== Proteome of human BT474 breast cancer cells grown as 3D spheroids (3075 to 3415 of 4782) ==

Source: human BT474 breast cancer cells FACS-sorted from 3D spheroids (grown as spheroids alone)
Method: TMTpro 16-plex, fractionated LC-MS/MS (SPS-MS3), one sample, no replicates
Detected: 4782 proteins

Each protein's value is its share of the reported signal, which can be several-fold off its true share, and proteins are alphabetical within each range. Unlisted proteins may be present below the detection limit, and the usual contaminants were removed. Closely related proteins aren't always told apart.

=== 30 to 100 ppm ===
symbol,protein_id,description
ALAD,P13716,Delta-aminolevulinic acid dehydratase
ASAP1,Q9ULH1,"Arf-GAP with SH3 domain, ANK repeat and PH domain-containing protein 1"
BUB1B,O60566,Mitotic checkpoint serine/threonine-protein kinase BUB1 beta
CAVIN3,Q969G5,Caveolae-associated protein 3
CBS,P35520,Cystathionine beta-synthase
CTSC,P53634,Dipeptidyl peptidase 1
CTTNBP2NL,Q9P2B4,CTTNBP2 N-terminal-like protein
CUEDC1,Q9NWM3,CUE domain-containing protein 1
DCTPP1,Q9H773,dCTP pyrophosphatase 1
DTD1,Q8TEA8,D-aminoacyl-tRNA deacylase 1
GINS4,Q9BRT9,DNA replication complex GINS protein SLD5
GNE,Q9Y223,Bifunctional UDP-N-acetylglucosamine 2-epimerase/N-acetylmannosamine kinase
GPS1,Q13098,COP9 signalosome complex subunit 1
GRB10,Q13322,Growth factor receptor-bound protein 10
GSTT1,P30711,Glutathione S-transferase theta-1
KAT7,O95251,Histone acetyltransferase KAT7
LAMTOR3,Q9UHA4,Ragulator complex protein LAMTOR3
MAN2A1,Q16706,Alpha-mannosidase 2
NDUFA9,Q16795,"NADH dehydrogenase [ubiquinone] 1 alpha subcomplex subunit 9, mitochondrial"
PDPK1,O15530,3-phosphoinositide-dependent protein kinase 1
PEA15,Q15121,Astrocytic phosphoprotein PEA-15
PHYHD1,Q5SRE7,Phytanoyl-CoA dioxygenase domain-containing protein 1
PPP2R3A,Q06190,Serine/threonine-protein phosphatase 2A regulatory subunit B'' subunit alpha
PRMT3,O60678,Protein arginine N-methyltransferase 3
PTTG1IP,P53801,Pituitary tumor-transforming gene 1 protein-interacting protein
SERPINB2,P05120,Plasminogen activator inhibitor 2
SH3PXD2B,A1X283,SH3 and PX domain-containing protein 2B
SPC24,K7ESQ2,Kinetochore protein Spc24
STRN4,Q9NRL3,Striatin-4
TTK,P33981,Dual specificity protein kinase TTK
WDR89,Q96FK6,WD repeat-containing protein 89
XRCC4,Q13426,DNA repair protein XRCC4
ZGPAT,Q8N5A5,Zinc finger CCCH-type with G patch domain-containing protein

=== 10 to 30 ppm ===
symbol,accession,description
ABHD12,A0A5F9ZH49,Lysophosphatidylserine lipase ABHD12
ACAP2,Q15057,"Arf-GAP with coiled-coil, ANK repeat and PH domain-containing protein 2"
ACSL4,O60488,Long-chain-fatty-acid--CoA ligase 4
ACTR10,Q9NZ32,Actin-related protein 10
AHR,P35869,Aryl hydrocarbon receptor
AIDA,Q96BJ3,"Axin interactor, dorsalization-associated protein"
ANAPC5,Q9UJX4,Anaphase-promoting complex subunit 5
ANKZF1,Q9H8Y5,tRNA endonuclease ANKZF1
APPL2,Q8NEU8,DCC-interacting protein 13-beta
ARGLU1,Q9NWB6,Arginine and glutamate-rich protein 1
ARHGAP12,Q8IWW6,Rho GTPase-activating protein 12
ARHGAP18,Q8N392,Rho GTPase-activating protein 18
ARHGEF11,O15085,Rho guanine nucleotide exchange factor 11
AS3MT,Q9HBK9,Arsenite methyltransferase
ASCC3,Q8N3C0,Activating signal cointegrator 1 complex subunit 3
ATM,Q13315,Serine-protein kinase ATM
ATRIP,Q8WXE1,ATR-interacting protein
AURKA,O14965,Aurora kinase A
AURKB,Q96GD4,Aurora kinase B
BAG1,Q99933,BAG family molecular chaperone regulator 1
BOD1L1,Q8NFC6,Biorientation of chromosomes in cell division protein 1-like 1
BRAP,Q7Z569,BRCA1-associated protein
BRCC3,P46736,Lys-63-specific deubiquitinase BRCC36
BRIX1,Q8TDN6,Ribosome biogenesis protein BRX1 homolog
BUD23,O43709,18S rRNA (guanine-N(7))-methyltransferase
C11orf54,Q9H0W9,Ester hydrolase C11orf54
CASC3,O15234,Protein CASC3
CCDC174,Q6PII3,Coiled-coil domain-containing protein 174
CCDC88C,Q9P219,Protein Daple
CCM2,Q9BSQ5,Cerebral cavernous malformations 2 protein
CCNH,P51946,Cyclin-H
CDK6,Q00534,Cyclin-dependent kinase 6
CDKN2A,P42771,Cyclin-dependent kinase inhibitor 2A
CEP170B,Q9Y4F5,Centrosomal protein of 170 kDa protein B
CEP250,Q9BV73,Centrosome-associated protein CEP250
CFL2,Q9Y281,Cofilin-2
CGGBP1,Q9UFW8,CGG triplet repeat-binding protein 1
CHML,P26374,Rab proteins geranylgeranyltransferase component A 2
CIAO3,Q9H6Q4,Cytosolic iron-sulfur assembly component 3
CLASP2,O75122,CLIP-associating protein 2
CNOT6L,Q96LI5,CCR4-NOT transcription complex subunit 6-like
CNPY2,Q9Y2B0,Protein canopy homolog 2
COG1,Q8WTW3,Conserved oligomeric Golgi complex subunit 1
COG4,Q9H9E3,Conserved oligomeric Golgi complex subunit 4
COL6A2,P12110,Collagen alpha-2(VI) chain
COMMD2,Q86X83,COMM domain-containing protein 2
COMMD4,Q9H0A8,COMM domain-containing protein 4
CORO7,P57737,Coronin-7
CRABP1,P29762,Cellular retinoic acid-binding protein 1
CRTC2,Q53ET0,CREB-regulated transcription coactivator 2
CTH,P32929,Cystathionine gamma-lyase
CUSTOS,Q96C57,Protein CUSTOS
CUTA,O60888,Protein CutA
DCP2,Q8IU60,m7GpppN-mRNA hydrolase
DCTD,P32321,Deoxycytidylate deaminase
DDHD1,Q8NEL9,Phospholipase DDHD1
DDT,P30046,D-dopachrome decarboxylase
DDX52,Q9Y2R4,Probable ATP-dependent RNA helicase DDX52
DEF6,Q9H4E7,Differentially expressed in FDCP 6 homolog
DNAJC17,Q9NVM6,DnaJ homolog subfamily C member 17
DNM1,A0A0D9SFE4,Dynamin-1
DOCK9,Q9BZ29,Dedicator of cytokinesis protein 9
DOP1B,Q9Y3R5,Protein DOP1B
DPH2,Q9BQC3,2-(3-amino-3-carboxypropyl)histidine synthase subunit 2
DPY30,Q9C005,Protein dpy-30 homolog
DUS2,Q9NX74,tRNA-dihydrouridine(20) synthase [NAD(P)+]-like
DVL2,O14641,Segment polarity protein dishevelled homolog DVL-2
EGFR,P00533,Epidermal growth factor receptor
EIF1AD,Q8N9N8,Probable RNA-binding protein EIF1AD
EIF2AK4,Q9P2K8,eIF-2-alpha kinase GCN2
ELMO1,Q92556,Engulfment and cell motility protein 1
ELOA,Q14241,Elongin-A
EMC2,Q15006,ER membrane protein complex subunit 2
EMC8,O43402,ER membrane protein complex subunit 8
EP300,Q09472,Histone acetyltransferase p300
ERAL1,O75616,"GTPase Era, mitochondrial"
ERLIN2,O94905,Erlin-2
EXOSC8,Q96B26,Exosome complex component RRP43
FAM120B,Q96EK7,Constitutive coactivator of peroxisome proliferator-activated receptor gamma
FAM20B,O75063,Glycosaminoglycan xylosylkinase
FAM98C,Q17RN3,Protein FAM98C
FGD4,F8VWL3,"FYVE, RhoGEF and PH domain-containing protein 4"
FHIP2A,Q5W0V3,FHF complex subunit HOOK interacting protein 2A
FNBP1,Q96RU3,Formin-binding protein 1
GABARAPL2,P60520,Gamma-aminobutyric acid receptor-associated protein-like 2
GCAT,O75600,"2-amino-3-ketobutyrate coenzyme A ligase, mitochondrial"
GCC1,Q96CN9,GRIP and coiled-coil domain-containing protein 1
GGA1,Q9UJY5,ADP-ribosylation factor-binding protein GGA1
GGT2P,P36268,Inactive glutathione hydrolase 2
GIGYF1,O75420,GRB10-interacting GYF protein 1
GINS2,Q9Y248,DNA replication complex GINS protein PSF2
GIT2,Q14161,ARF GTPase-activating protein GIT2
GLTP,Q9NZD2,Glycolipid transfer protein
GNA11,P29992,Guanine nucleotide-binding protein subunit alpha-11
GNB1L,Q9BYB4,Guanine nucleotide-binding protein subunit beta-like protein 1
GNL2,Q13823,Nucleolar GTP-binding protein 2
GNPTG,Q9UJJ9,N-acetylglucosamine-1-phosphotransferase subunit gamma
GOLGA6L2,Q8N9W4,Golgin subfamily A member 6-like protein 2
GOLIM4,O00461,Golgi integral membrane protein 4
GOLPH3L,Q9H4A5,Golgi phosphoprotein 3-like
GPATCH1,Q9BRR8,G patch domain-containing protein 1
GPD2,P43304,"Glycerol-3-phosphate dehydrogenase, mitochondrial"
GSDMD,P57764,Gasdermin-D
GTF2E1,P29083,General transcription factor IIE subunit 1
GTF3C3,Q9Y5Q9,General transcription factor 3C polypeptide 3
GTPBP3,Q969Y2,"5-taurinomethyluridine-[tRNA] synthase subunit GTPB3, mitochondrial"
HACL1,Q9UJ83,2-hydroxyacyl-CoA lyase 1
HAUS4,Q9H6D7,HAUS augmin-like complex subunit 4
HECTD3,Q5T447,E3 ubiquitin-protein ligase HECTD3
HLA-B,P01889,"HLA class I histocompatibility antigen, B alpha chain"
HLA-C,P10321,"HLA class I histocompatibility antigen, C alpha chain"
HLTF,Q14527,Helicase-like transcription factor
HS2ST1,Q7LGA3,Heparan sulfate 2-O-sulfotransferase 1
HSP90AA4P,Q58FG1,Putative heat shock protein HSP 90-alpha A4
IFIT1,P09914,Antiviral innate immune response effector IFIT1
IFIT3,O14879,Interferon-induced protein with tetratricopeptide repeats 3
IGFBP7,Q16270,Insulin-like growth factor-binding protein 7
IKBKG,Q9Y6K9,NF-kappa-B essential modulator
IMPA2,O14732,Inositol monophosphatase 2
INTS14,Q96SY0,Integrator complex subunit 14
IQSEC2,Q5JU85,IQ motif and SEC7 domain-containing protein 2
ISY1,Q9ULR0,Pre-mRNA-splicing factor ISY1 homolog
ISYNA1,Q9NPH2,Inositol-3-phosphate synthase 1
ITGAV,P06756,Integrin alpha-V
ITPR3,Q14573,"Inositol 1,4,5-trisphosphate-gated calcium channel ITPR3"
JPT1,Q9UK76,Jupiter microtubule associated homolog 1
JUND,P17535,Transcription factor JunD
KDM1B,Q8NB78,Lysine-specific histone demethylase 2
KIAA1143,Q96AT1,Uncharacterized protein KIAA1143
KIAA1671,Q9BY89,Uncharacterized protein KIAA1671
KIF16B,Q96L93,Kinesin-like protein KIF16B
KNSTRN,Q9Y448,Small kinetochore-associated protein
KYAT1,Q16773,Kynurenine--oxoglutarate transaminase 1
LACTB,P83111,"Serine beta-lactamase-like protein LACTB, mitochondrial"
LACTB2,Q53H82,Endoribonuclease LACTB2
LDAF1,Q96B96,Lipid droplet assembly factor 1
LGMN,Q99538,Legumain
LHPP,Q9H008,Phospholysine phosphohistidine inorganic pyrophosphate phosphatase
LIPA,P38571,Lysosomal acid lipase/cholesteryl ester hydrolase
LLGL1,Q15334,Lethal(2) giant larvae protein homolog 1
LMCD1,Q9NZU5,LIM and cysteine-rich domains protein 1
LRATD2,Q96KN1,Protein LRATD2
LRP1,Q07954,Prolow-density lipoprotein receptor-related protein 1
LRWD1,Q9UFC0,Leucine-rich repeat and WD repeat-containing protein 1
LSM8,O95777,U6 snRNA-associated Sm-like protein LSm8
LUC7L,Q9NQ29,Putative RNA-binding protein Luc7-like 1
MACROD1,Q9BQ69,ADP-ribose glycohydrolase MACROD1
MAK16,Q9BXY0,Protein MAK16 homolog
MAN1A2,O60476,"Mannosyl-oligosaccharide 1,2-alpha-mannosidase IB"
MAN1B1,Q9UKM7,"Endoplasmic reticulum mannosyl-oligosaccharide 1,2-alpha-mannosidase"
MAPK13,O15264,Mitogen-activated protein kinase 13
MAPKAPK3,Q16644,MAP kinase-activated protein kinase 3
MARCKS,P29966,Myristoylated alanine-rich C-kinase substrate
MARCKSL1,P49006,MARCKS-related protein
MARK3,P27448,MAP/microtubule affinity-regulating kinase 3
MAX,P61244,Protein max
MCM3AP,O60318,Germinal-center associated nuclear protein
MED15,Q96RN5,Mediator of RNA polymerase II transcription subunit 15
MED17,Q9NVC6,Mediator of RNA polymerase II transcription subunit 17
MICAL3,Q7RTP6,[F-actin]-monooxygenase MICAL3
MIEF1,L0R8F8,Mitochondrial ribosome and complex I assembly factor AltMIEF1
MIPEP,Q99797,Mitochondrial intermediate peptidase
MLYCD,O95822,"Malonyl-CoA decarboxylase, mitochondrial"
MOB4,Q9Y3A3,MOB-like protein phocein
MRPL49,Q13405,Large ribosomal subunit protein mL49
MTMR14,Q8NCE2,"Phosphatidylinositol-3,5-bisphosphate 3-phosphatase MTMR14"
MTRES1,Q9P0P8,Mitochondrial transcription rescue factor 1
MYH3,P11055,Myosin-3
MYH7,P12883,Myosin-7
NAA20,P61599,N-alpha-acetyltransferase 20
NAA30,Q147X3,N-alpha-acetyltransferase 30
NADSYN1,Q6IA69,Glutamine-dependent NAD(+) synthetase
NAT1,P18440,Arylamine N-acetyltransferase 1
NCAPH,Q15003,Condensin complex subunit 2
NCOA2,Q15596,Nuclear receptor coactivator 2
NECTIN2,Q92692,Nectin-2
NFKBIB,Q15653,NF-kappa-B inhibitor beta
NHP2,Q9NX24,H/ACA ribonucleoprotein complex subunit 2
NME3,Q13232,Nucleoside diphosphate kinase 3
NOC4L,Q9BVI4,Nucleolar complex protein 4 homolog
NOL7,Q9UMY1,U3 small nucleolar RNA-associated protein NOL7
NPTN,Q9Y639,Neuroplastin
NRP1,O14786,Neuropilin-1
NUP35,Q8NFH5,Nucleoporin NUP35
NXN,Q6DKJ4,Nucleoredoxin
OCRL,Q01968,Inositol polyphosphate 5-phosphatase OCRL
OVCA2,Q8WZ82,Esterase OVCA2
OXSM,Q9NWU1,"3-oxoacyl-[acyl-carrier-protein] synthase, mitochondrial"
PATJ,Q8NI35,InaD-like protein
PATL1,Q86TB9,Protein PAT1 homolog 1
PCNT,O95613,Pericentrin
PDHX,O00330,"Pyruvate dehydrogenase protein X component, mitochondrial"
PFDN1,O60925,Prefoldin subunit 1
PFDN6,O15212,Prefoldin subunit 6
PFKFB2,O60825,"6-phosphofructo-2-kinase/fructose-2,6-bisphosphatase 2"
PHF2,O75151,Lysine-specific demethylase PHF2
PHF3,Q92576,PHD finger protein 3
PHF5A,Q7RTV0,PHD finger-like domain-containing protein 5A
PHKB,Q93100,Phosphorylase b kinase regulatory subunit beta
PIK3C2A,O00443,Phosphatidylinositol 4-phosphate 3-kinase C2 domain-containing subunit alpha
PPFIBP2,Q8ND30,Liprin-beta-2
PPIL2,Q13356,RING-type E3 ubiquitin-protein ligase PPIL2
PPIL3,Q9H2H8,Peptidyl-prolyl cis-trans isomerase-like 3
PPOX,P50336,Protoporphyrinogen oxidase
PPP1CC,P36873,Serine/threonine-protein phosphatase PP1-gamma catalytic subunit
PPP1R18,Q6NYC8,Phostensin
PPP1R21,Q6ZMI0,Protein phosphatase 1 regulatory subunit 21
PPP2R1B,P30154,Serine/threonine-protein phosphatase 2A 65 kDa regulatory subunit A beta isoform
PRORP,O15091,Mitochondrial ribonuclease P catalytic subunit
PSMG1,O95456,Proteasome assembly chaperone 1
PTPMT1,Q8WUK0,Phosphatidylglycerophosphatase and protein-tyrosine phosphatase 1
PUM1,Q14671,Pumilio homolog 1
PUM2,Q8TB72,Pumilio homolog 2
PXK,Q7Z7A4,PX domain-containing protein kinase-like protein
QKI,Q96PU8,KH domain-containing RNA-binding protein QKI
QRSL1,Q9H0R6,"Glutamyl-tRNA(Gln) amidotransferase subunit A, mitochondrial"
RAB31,Q13636,Ras-related protein Rab-31
RABIF,P47224,Guanine nucleotide exchange factor MSS4
RALBP1,Q15311,RalA-binding protein 1
RBBP6,Q7Z6E9,E3 ubiquitin-protein ligase RBBP6
RBBP9,O75884,Serine hydrolase RBBP9
RBM42,Q9BTD8,RNA-binding protein 42
RBM7,Q9Y580,RNA-binding protein 7
RBMS2,Q15434,"RNA-binding motif, single-stranded-interacting protein 2"
RINT1,Q6NUQ1,RAD50-interacting protein 1
RIPK1,Q13546,Receptor-interacting serine/threonine-protein kinase 1
RMI2,Q96E14,RecQ-mediated genome instability protein 2
RNASEH2B,Q5TBB1,Ribonuclease H2 subunit B
RNF169,Q8NCN4,E3 ubiquitin-protein ligase RNF169
RNF213,Q63HN8,E3 ubiquitin-protein ligase RNF213
RPLP1,P05386,Large ribosomal subunit protein P1
RPN1,P04843,Dolichyl-diphosphooligosaccharide--protein glycosyltransferase subunit 1
RPS27L,Q71UM5,Ribosomal protein eS27-like
RRM2B,Q7LG56,Ribonucleoside-diphosphate reductase subunit M2 B
RSF1,Q96T23,Remodeling and spacing factor 1
RSL24D1,Q9UHA3,Probable ribosome biogenesis protein RLP24
RTF2,Q9BY42,Replication termination factor 2
RUFY2,Q8WXA3,RUN and FYVE domain-containing protein 2
RYR1,P21817,Ryanodine receptor 1
S100A10,P60903,Protein S100-A10
SCAMP3,O14828,Secretory carrier-associated membrane protein 3
SEPHS2,Q99611,"Selenide, water dikinase 2"
SEPTIN10,Q9P0V9,Septin-10
SFXN1,Q9H9B4,Sideroflexin-1
SGK3,Q96BR1,Serine/threonine-protein kinase Sgk3
SH3BP1,Q9Y3L3,SH3 domain-binding protein 1
SHANK2,Q9UPX8,SH3 and multiple ankyrin repeat domains protein 2
SIPA1L3,O60292,Signal-induced proliferation-associated 1-like protein 3
SLC35B2,Q8TB61,Adenosine 3'-phospho 5'-phosphosulfate transporter 1
SLFN5,Q08AF3,Schlafen family member 5
SMAD4,Q13485,Mothers against decapentaplegic homolog 4
SMARCA2,P51531,SWI/SNF-related matrix-associated actin-dependent regulator of chromatin subfamily A member 2
SNX30,Q5VWJ9,Sorting nexin-30
SOD1,P00441,Superoxide dismutase [Cu-Zn]
SORCS2,Q96PQ0,VPS10 domain-containing receptor SorCS2
SPAG1,Q07617,Sperm-associated antigen 1
SPAG5,Q96R06,Sperm-associated antigen 5
SPIN1,Q9Y657,Spindlin-1
SRA1,Q9HD15,Steroid receptor RNA activator 1
SRCAP,Q6ZRS2,Helicase SRCAP
SRPK2,P78362,SRSF protein kinase 2
STAMBPL1,Q96FJ0,AMSH-like protease
SUCLA2,Q9P2R7,"Succinate--CoA ligase [ADP-forming] subunit beta, mitochondrial"
SUOX,P51687,"Sulfite oxidase, mitochondrial"
SURF4,O15260,Surfeit locus protein 4
SYTL1,Q8IYJ3,Synaptotagmin-like protein 1
SYTL2,A0A0U1RR07,Synaptotagmin-like protein 2
TACC3,Q9Y6A5,Transforming acidic coiled-coil-containing protein 3
TAOK1,Q7L7X3,Serine/threonine-protein kinase TAO1
TBC1D10B,Q4KMP7,TBC1 domain family member 10B
TBC1D2,Q9BYX2,TBC1 domain family member 2A
TBC1D9,Q6ZT07,TBC1 domain family member 9
TBCEL,Q5QJ74,Tubulin-specific chaperone cofactor E-like protein
TCEA3,O75764,Transcription elongation factor A protein 3
TFB2M,Q9H5Q4,"Dimethyladenosine transferase 2, mitochondrial"
TMED2,Q15363,Transmembrane emp24 domain-containing protein 2
TMEM109,Q9BVC6,Voltage-gated monoatomic cation channel TMEM109
TNFAIP2,Q03169,Tumor necrosis factor alpha-induced protein 2
TOM1,O60784,Target of Myb1 membrane trafficking protein
TOX4,O94842,TOX high mobility group box family member 4
TPMT,P51580,Thiopurine S-methyltransferase
TRAPPC11,Q7Z392,Trafficking protein particle complex subunit 11
TRIM24,O15164,Transcription intermediary factor 1-alpha
TRIM27,P14373,Zinc finger protein RFP
TRMT5,Q32P41,tRNA (guanine(37)-N(1))-methyltransferase
TRPS1,Q9UHF7,Zinc finger transcription factor Trps1
TSEN34,Q9BSV6,tRNA-splicing endonuclease subunit Sen34
TSEN54,Q7Z6J9,tRNA-splicing endonuclease subunit Sen54
TTC38,Q5R3I4,Tetratricopeptide repeat protein 38
TTI2,Q6NXR4,TELO2-interacting protein 2
UBE2D3,P61077,Ubiquitin-conjugating enzyme E2 D3
UBL5,Q9BZL1,Ubiquitin-like protein 5
UCKL1,Q9NWZ5,Uridine-cytidine kinase-like 1
USF1,P22415,Upstream stimulatory factor 1
UTP3,Q9NQZ2,Something about silencing protein 10
VAC14,Q08AM6,Protein VAC14 homolog
VAMP7,P51809,Vesicle-associated membrane protein 7
VAMP8,Q9BV40,Vesicle-associated membrane protein 8
VPS11,Q9H270,Vacuolar protein sorting-associated protein 11 homolog
WAPL,Q7Z5K2,Wings apart-like protein homolog
WBP4,O75554,WW domain-binding protein 4
WDR6,Q9NNW5,tRNA (34-2'-O)-methyltransferase regulator WDR6
WDR70,Q9NW82,WD repeat-containing protein 70
WDR91,A4D1P6,WD repeat-containing protein 91
XPA,P23025,DNA repair protein complementing XP-A cells
ZBTB8OS,Q8IWT0,Protein archease
ZNF385A,Q96PM9,Zinc finger protein 385A
ZNFX1,Q9P2E3,NFX1-type zinc finger-containing protein 1